Saccharomyces cerevisiae ULS1 (ATP-dependent helicase ULS1)

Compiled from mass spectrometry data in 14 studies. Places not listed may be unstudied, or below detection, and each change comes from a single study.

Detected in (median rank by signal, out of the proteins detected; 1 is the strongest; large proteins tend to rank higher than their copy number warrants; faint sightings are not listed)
  cultured cells | rank 2100 of 4000 (10 studies, middle half 1200 to 2700)

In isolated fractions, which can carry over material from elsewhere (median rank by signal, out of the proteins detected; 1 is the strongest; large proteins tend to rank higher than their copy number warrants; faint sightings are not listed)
  cultured cells, chromatin | rank 320 of 4300 (2 studies, 140 to 510)

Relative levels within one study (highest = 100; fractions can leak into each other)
  fractions of cultured cells: carbonate-washed membranes 100, crude membranes 74, whole 44, ER membranes, Rtn1 immunoisolation 41

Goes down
  Saccharomyces cerevisiae cells grown in synthetic complete glucose medium | ups1Δ vs wild type | 8.8× (n=4)
  chromatin fraction of alpha-factor G1-arrested Saccharomyces cerevisiae cells | Zeocin vs untreated, in wild-type cells | 1.4× (n=3)
  Saccharomyces cerevisiae BY4741 cells | 2 h glycerol at 37°C vs glucose, wild type | 1.7× (n=4)
  clarified lysate of Saccharomyces cerevisiae BY4742 cells from log-phase culture | desiccated and rehydrated soluble fraction vs total lysate | 1.6× (n=3)
  whole-cell homogenate of Saccharomyces cerevisiae (strain SSY122) cells grown in SCD medium | 8 mM DTT (2 h) vs untreated | quantified only in untreated (n=3)
  whole-cell homogenate of Saccharomyces cerevisiae (strain SSY122) cells grown in SCD medium | 2 ug/ml tunicamycin (3 h) vs untreated | quantified only in untreated (n=3)

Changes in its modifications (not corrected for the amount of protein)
  S167 phosphorylation (Q08562): Saccharomyces cerevisiae wild-type cells grown in synthetic dextrose complete medium | nitrogen starvation vs exponential growth, wild type | 1.9× lower (n=6)
  S204 phosphorylation (Q08562): Saccharomyces cerevisiae wild-type cells grown in synthetic dextrose complete medium | nitrogen starvation vs exponential growth, wild type | 2.5× lower (n=6)
  S51 phosphorylation (Q08562): Saccharomyces cerevisiae wild-type cells grown in synthetic dextrose complete medium | nitrogen starvation vs exponential growth, wild type | 2.3× higher (n=6)